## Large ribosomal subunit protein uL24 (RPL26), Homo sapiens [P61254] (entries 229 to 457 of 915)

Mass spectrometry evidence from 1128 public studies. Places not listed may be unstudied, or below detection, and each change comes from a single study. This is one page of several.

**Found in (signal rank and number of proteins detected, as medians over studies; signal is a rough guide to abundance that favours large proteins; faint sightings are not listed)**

A549-ACE2 cells (Homo sapiens with Severe acute respiratory syndrome coronavirus 2); #390 of 5700 (3 studies, 130 to 4000)
dermal lymphatic endothelial cells; #350 of 4600 (1 study)
oral squamous cell carcinoma; #350 of 4600 (1 study)
iPSC-derived astrocytes (Homo sapiens with JC polyomavirus); #460 of 7600 (1 study)
induced neurons; #460 of 7600 (3 studies, 320 to 1700)
SW620 cells; #370 of 5000 (6 studies, 58 to 1500)
HPAF-II cells; #370 of 4900 (1 study)
H226 cells; #300 of 3100 (1 study)
SK-N-SH cells (Homo sapiens with West Nile virus); #300 of 3200 (1 study)
DLD-1 cells; #360 of 4600 (7 studies, 110 to 710)
iPSC-derived myoblasts; #400 of 5700 (1 study)
NT2-D1 cells; #370 of 4800 (1 study)
A549-ACE2 cells; #400 of 5700 (3 studies, 130 to 3800)
naive B cells; #310 of 3300 (2 studies, 210 to 410)
HaCaT cells; #340 of 3900 (7 studies, 170 to 550)
brain microvascular endothelial cells; #440 of 6500 (2 studies, 230 to 650)
CD8+ T cells; #250 of 2100 (3 studies, 250 to 560)
bone marrow plasma cells; #390 of 4900 (2 studies, 360 to 420)
MEL202 R625G-DEG cells; #500 of 7900 (1 study)
patient-derived tumoroids; #450 of 6600 (1 study)
A375R cells; #420 of 5600 (1 study)
MDA-MB-231 cells; #370 of 4300 (34 studies, middle half 200 to 740)
kidney organoids; #330 of 3500 (1 study)
RPE1 cells; #310 of 3000 (6 studies, 120 to 760)
triple-negative breast cancer cells; #280 of 2300 (1 study)
head and neck squamous cell carcinoma tumor; #560 of 9200 (1 study)
foreskin fibroblasts; #320 of 3000 (3 studies, 220 to 1400)
induced hepatocytes; #450 of 5900 (1 study)
293T cells; #430 of 5400 (2 studies, 370 to 490)
placental villi; #330 of 3200 (1 study)
colorectal tumor; #420 of 5100 (4 studies, 190 to 940)
differentiated neural progenitor cells; #450 of 5900 (1 study)
activated CD4+ T cells; #350 of 3400 (1 study)
LUHMES cells; #410 of 4700 (2 studies, 86 to 740)
SW480 and SW620 cells; #360 of 3700 (1 study)
cholangiocytes; #530 of 7500 (1 study)
HCCLM3 cells; #470 of 5800 (1 study)
MCF7 cells; #420 of 4600 (27 studies, middle half 260 to 750)
PC-3 cells; #490 of 6400 (7 studies, 190 to 1800)
CHME3 cells; #380 of 3800 (1 study)
coronary artery smooth muscle cells; #370 of 3600 (2 studies, 360 to 390)
low-grade serous ovarian carcinoma cell lines; #460 of 5500 (1 study)
epidermis; #270 of 1800 (2 studies, 180 to 350)
kidney tubules; #440 of 5000 (1 study)
SU.86.86 cells; #560 of 7900 (1 study)
QH cells; #380 of 3500 (1 study)
LGG275 astrocytoma cells; #460 of 5300 (1 study)
SeAx cells; #370 of 3500 (1 study)
Ewing sarcoma cells; #540 of 7300 (1 study)
placental villi (Homo sapiens with Zika virus); #360 of 3200 (1 study)
THP-1 cells; #460 of 5000 (14 studies, middle half 280 to 1400)
HaCaT cells (Homo sapiens with Human alphaherpesvirus 1); #500 of 5800 (1 study)
ascending colon; #310 of 2300 (1 study)
keratinocytes; #430 of 4200 (5 studies, 150 to 820)
SK-N-SH cells; #380 of 3300 (1 study)
SUM159PT cells; #510 of 6000 (4 studies, 44 to 1400)
SU-DIPGXIII cells; #340 of 2600 (1 study)
GAMG cells; #560 of 7000 (2 studies, 190 to 930)
T-ALL cells; #460 of 4800 (2 studies, 170 to 760)
LS174T cells; #400 of 3500 (1 study)
neuroblastoma cells; #330 of 2300 (2 studies, 180 to 470)
NCI-H660 cells; #660 of 9500 (1 study)
anterior lens capsule; #510 of 5500 (1 study)
peripheral blood leukemia cells; #520 of 5600 (3 studies, 490 to 590)
CCRF-CEM cells; #420 of 3600 (1 study)
IMR-32 cells; #390 of 3200 (1 study)
P12-ICHIKAWA cells; #400 of 3300 (1 study)
HMC3 cells; #620 of 8100 (2 studies, 310 to 940)
TIG-3 cells; #570 of 6700 (1 study)
SW48 cells; #400 of 3400 (1 study)
HSB-2 cells; #400 of 3300 (1 study)
C1R cells; #330 of 2200 (1 study)
Huh7 cells; #600 of 7200 (11 studies, middle half 120 to 870)
SUP-T1 cells; #390 of 3100 (1 study)
meibomian gland carcinoma cells; #430 of 3800 (1 study)
HEK293T cells (Homo sapiens with Severe acute respiratory syndrome coronavirus 2); #510 of 5200 (1 study)
amnion; #330 of 2100 (1 study)
NLF cells; #430 of 3600 (1 study)
esophageal epithelium; #360 of 2500 (1 study)
BT-549 cells; #600 of 7000 (3 studies, 160 to 1000)
NCI-H1975 cells; #400 of 3000 (1 study)
PC-3 and PC-3M cells; #380 of 2600 (1 study)
C-28/I2 cells; #460 of 3800 (1 study)
induced regulatory T cells; #440 of 3500 (1 study)
spleen; #420 of 3200 (1 study)
amniotic fluid cells; #390 of 2700 (1 study)
thyroid gland; #480 of 4100 (2 studies, 280 to 670)
RD cells (Homo sapiens with Enterovirus A71); #380 of 2600 (1 study)
NBL-S cells; #470 of 3900 (1 study)
neural progenitor cells; #650 of 7500 (2 studies, 380 to 920)
sensorimotor cortex; #430 of 3200 (1 study)
HGEK-16 gingival keratinocytes (Homo sapiens with Aggregatibacter aphrophilus with Aggregatibacter actinomycetemcomitans); #440 of 3300 (1 study)
NCI-H838 cells; #430 of 3100 (1 study)
SUIT-2 cells; #350 of 2100 (1 study)
epidermal keratinocytes; #440 of 3400 (2 studies, 140 to 750)
lung microvascular endothelial cells; #520 of 4600 (1 study)
Hs 766T cells; #350 of 2100 (1 study)
middle temporal gyrus; #440 of 3200 (1 study)
granulosa cells; #460 of 3400 (3 studies, 410 to 3600)
Huh7 cells (Homo sapiens with Poliovirus); #330 of 1800 (1 study)
peripheral blood mononuclear cells; #600 of 5900 (5 studies, 240 to 3200)
primary hepatocytes; #550 of 4900 (3 studies, 320 to 670)
LNCaP-abl cells; #340 of 1900 (1 study)
peripheral blood AML blasts; #580 of 5500 (1 study)
MFM223 and MDA-MB-231 cells; #660 of 6900 (1 study)
frontal lobe; #430 of 3000 (1 study)
colorectal cancer organoid cells; #550 of 4700 (2 studies, 340 to 760)
intermediate monocytes; #510 of 4100 (1 study)
T47D cells; #600 of 5600 (5 studies, 150 to 1600)
patient-derived glioblastoma cells; #510 of 4100 (1 study)
cancer cell lines; #680 of 6900 (2 studies, 350 to 1000)
pancreatic stroma; #600 of 5300 (1 study)
HGEK-16 gingival keratinocytes (Homo sapiens with Aggregatibacter actinomycetemcomitans); #480 of 3300 (1 study)
Capan-2 cells; #500 of 3600 (2 studies, 490 to 510)
HGEK-16 gingival keratinocytes; #470 of 3100 (1 study)
coronary artery endothelial cells; #520 of 3900 (2 studies, 300 to 760)
BPH1 cells; #330 of 1600 (1 study)
skin fibroblasts; #520 of 3800 (7 studies, 150 to 1500)
iPSC-derived macrophages; #570 of 4500 (4 studies, 190 to 1000)
A549 cells (Homo sapiens with Influenza B virus); #620 of 5300 (1 study)
bone marrow mesenchymal stromal cells; #590 of 4800 (2 studies, 320 to 860)
perirhinal cortex; #590 of 4900 (1 study)
conventional CD4+ T cells; #460 of 3000 (1 study)
LN-229 cells; #460 of 2900 (1 study)
N/TERT-1 keratinocytes; #710 of 6900 (1 study)
Hs 578T cells; #640 of 5600 (2 studies, 460 to 820)
monocytes; #470 of 3000 (3 studies, 460 to 680)
ovary; #520 of 3600 (2 studies, 310 to 720)
H4 cells; #620 of 5100 (1 study)
H1975 cells; #480 of 3000 (1 study)
hepatocytes; #520 of 3500 (5 studies, 320 to 720)
U1 cells (Homo sapiens with Human immunodeficiency virus 1); #700 of 6400 (1 study)
HEK293 Flp-In cells; #810 of 8400 (1 study)
midbrain organoids; #700 of 6300 (1 study)
NCI-H1568 cells; #750 of 7200 (1 study)
KYSE-270 cells; #810 of 8300 (1 study)
pancreatic neuroendocrine neoplasm; #740 of 7000 (1 study)
testicular peritubular cells; #300 of 1200 (1 study)
lentoid bodies; #830 of 8700 (1 study)
PEER cells; #520 of 3400 (1 study)
memory T cells; #670 of 5500 (1 study)
HGEK-16 gingival keratinocytes (Homo sapiens with Aggregatibacter aphrophilus); #520 of 3300 (1 study)
HepaRG cells; #420 of 2200 (3 studies, 380 to 640)
A549 cells (Homo sapiens with Simian adenovirus Y25 with Severe acute respiratory syndrome coronavirus 2); #730 of 6400 (1 study)
CHLA-266 cells; #480 of 2700 (1 study)
C-33 A cells; #340 of 1400 (1 study)
HFFF2 cells (Homo sapiens with Human betaherpesvirus 5); #760 of 6800 (1 study)
LNCaP cells; #640 of 4900 (6 studies, 160 to 940)
regulatory T cells; #510 of 3100 (1 study)
ovarian carcinoma; #610 of 4400 (1 study)
Huh7 cells (Homo sapiens with Severe acute respiratory syndrome coronavirus 2); #710 of 5900 (2 studies, 450 to 970)
H1688 cells; #430 of 2200 (1 study)
SNU-387 cells; #740 of 6300 (2 studies, 110 to 1400)
MSTO-211H spheroids; #180 of 360 (1 study)
DKFZ-BT40 cells; #710 of 5600 (1 study)
subcutaneous adipose tissue; #650 of 4800 (2 studies, 500 to 810)
nasal epithelium ALI culture (Homo sapiens with Severe acute respiratory syndrome coronavirus 2); #620 of 4300 (1 study)
bronchial epithelial cells; #640 of 4600 (2 studies, 320 to 960)
pancreatic cancer cells; #750 of 6300 (3 studies, 75 to 760)
fibroblasts (Homo sapiens with human cytomegalovirus); #770 of 6600 (1 study)
monocyte-derived macrophages; #630 of 4300 (7 studies, 180 to 3000)
interventricular septum; #710 of 5400 (1 study)
cerebral organoids; #800 of 6800 (5 studies, 280 to 2500)
iPS cells; #560 of 3400 (5 studies, 110 to 930)
fibroblasts (Homo sapiens with Human betaherpesvirus 5); #800 of 6900 (1 study)
brain; #700 of 5100 (3 studies, 580 to 1100)
nasal epithelium ALI culture; #640 of 4300 (1 study)
HBEC3-KT cells; #670 of 4600 (1 study)
iPSC-derived neural stem cells (Homo sapiens with Dengue virus); #380 of 1500 (1 study)
thoracic aorta; #810 of 6800 (1 study)
honeycomb cyst airway; #580 of 3500 (1 study)
GSC456 glioblastoma stem cells; #830 of 7000 (1 study)
bone marrow stromal stem cells; #600 of 3700 (1 study)
CD3+ T cells; #550 of 3100 (1 study)
kidney cortex; #590 of 3600 (2 studies, 150 to 1000)
articular cartilage; #620 of 3800 (2 studies, 340 to 890)
myocardium; #530 of 2800 (1 study)
iPSC-derived astrocytes; #830 of 6800 (2 studies, 260 to 1400)
GP2d cells; #800 of 6200 (1 study)
bone marrow mesenchymal stem cells; #640 of 4000 (3 studies, 61 to 1400)
iPSC-derived neural stem cells (Homo sapiens with Zika virus); #390 of 1500 (1 study)
MUTZ-3 cells; #660 of 4200 (1 study)
colon; #690 of 4400 (7 studies, 93 to 2800)
LS180 cells; #1100 of 11000 (1 study)
nasal mucosa; #660 of 4000 (1 study)
liver spheroids; #650 of 3700 (2 studies, 580 to 730)
hTERT-BJ-5ta fibroblasts; #520 of 2300 (1 study)
monocyte-derived dendritic cells; #500 of 2100 (1 study)
fibroblasts; #820 of 5700 (4 studies, 260 to 1200)
skin; #580 of 2900 (13 studies, middle half 300 to 880)
Flp-In 293 cells; #950 of 7700 (1 study)
glioma stem cells; #800 of 5300 (2 studies, 190 to 1400)
proximal tubular epithelial cells; #870 of 6400 (1 study)
lymph node; #500 of 2000 (1 study)
pericytes; #890 of 6500 (1 study)
HFFF2 cells; #910 of 6700 (1 study)
skeletal muscle myotubes; #660 of 3600 (1 study)
LOUCY cells; #670 of 3600 (1 study)
ALL-SIL cells; #640 of 3300 (1 study)
MDA-MB-468 cells; #840 of 5600 (5 studies, 600 to 5100)
CFPAC-1 cells; #510 of 2100 (1 study)
pancreatic stellate cells; #580 of 2600 (2 studies, 240 to 920)
pancreatic tumor epithelium; #640 of 3200 (1 study)
DKFZ-BT66 cells; #860 of 5700 (1 study)
TT cells; #1000 of 8100 (1 study)
bile duct; #600 of 2800 (2 studies, 310 to 890)
germinal vesicle oocytes; #890 of 6000 (1 study)
maternal-fetal contact region; #400 of 1200 (1 study)
hTERT RPE-1 cells; #970 of 7100 (3 studies, 68 to 4000)
HPB-ALL cells; #650 of 3200 (1 study)
KCNR cells; #1100 of 8700 (1 study)
endothelial cells; #600 of 2700 (2 studies, 160 to 1000)
WM239A cells; #980 of 7200 (1 study)
HPAC cells; #520 of 2000 (1 study)
BxPC-3 cells; #680 of 3400 (2 studies)
muscle-tendon tissue; #640 of 3000 (1 study)
AC16 cells (Homo sapiens with Severe acute respiratory syndrome coronavirus 2); #780 of 4400 (1 study)
A549-hACE2 cells (Homo sapiens with Severe acute respiratory syndrome coronavirus 2); #970 of 6700 (1 study)
HFFF-TERT fibroblasts (Homo sapiens with Human betaherpesvirus 5); #990 of 7000 (2 studies, 910 to 1100)
heart; #770 of 4200 (3 studies, 550 to 780)
A549-hACE2 cells; #970 of 6700 (1 study)
pancreatic tumor; #1000 of 7600 (3 studies, 900 to 1100)
jejunal enteroids; #980 of 6700 (1 study)
adipocytes; #730 of 3700 (2 studies, 410 to 1000)
embryo; #420 of 1200 (1 study)
intrahepatic cholangiocarcinoma cell lines; #620 of 2700 (1 study)
RPMI-8226 cells; #850 of 4900 (3 studies, 150 to 2300)
endometrial stromal cells; #440 of 1300 (1 study)
skull; #700 of 3300 (1 study)